# RRP8 (Ribosomal RNA processing 8) in Bos taurus [E1BJI1]

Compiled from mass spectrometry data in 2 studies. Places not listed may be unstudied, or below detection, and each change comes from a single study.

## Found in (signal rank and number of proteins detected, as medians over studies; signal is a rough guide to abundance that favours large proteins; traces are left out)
  myoblasts: no. 2100 of 4800 (1 study)
  MDBK cells (Bos taurus with Caprine alphaherpesvirus 1): no. 1900 of 3100 (1 study)
  MDBK cells: no. 2000 of 3100 (1 study)